Title: ARA2 D-arabinose 1-dehydrogenase, Saccharomyces cerevisiae

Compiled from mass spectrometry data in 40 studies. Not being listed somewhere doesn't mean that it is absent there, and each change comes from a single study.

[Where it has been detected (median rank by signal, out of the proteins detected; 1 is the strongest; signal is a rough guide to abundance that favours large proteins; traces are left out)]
- meiotic cells: #980 of 2600 (1 study)
- cultured cells: #2000 of 3600 (35 studies, middle half 1500 to 2400)

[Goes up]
- tunicamycin (4 h) vs untreated [wild-type Saccharomyces cerevisiae cells grown in SCD medium]: 2.6× (n=4)
- tunicamycin (4 h) vs untreated, in rpn4 deletion cells [wild-type Saccharomyces cerevisiae cells grown in SCD medium]: 1.8× (n=4)
- ups1Δ vs wild type [Saccharomyces cerevisiae cells grown in synthetic complete glucose medium]: 2.2× (n=4)
- desiccated and rehydrated soluble fraction vs total lysate [clarified lysate of Saccharomyces cerevisiae BY4742 cells from log-phase culture]: 1.7× (n=3)
- 2 ug/ml tunicamycin (3 h) vs untreated [whole-cell homogenate of Saccharomyces cerevisiae (strain SSY122) cells grown in SCD medium]: quantified only in tunicamycin (n=3)
- ethanol vs glucose as carbon source, wild type [Saccharomyces cerevisiae cells]: 2.6× (n=4)

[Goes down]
- spe1 deletion vs wild type, both under 6 h nitrogen starvation [Saccharomyces cerevisiae BY4741 yeast cells]: 1.8× (n=4)
- atg13 deletion vs wild type, both under nitrogen starvation [Saccharomyces cerevisiae W303-derived yeast cells]: 2.4× (n=3)
- atg13 pho81 double deletion vs wild type, both under nitrogen starvation [Saccharomyces cerevisiae W303-derived yeast cells]: 1.7× (n=3)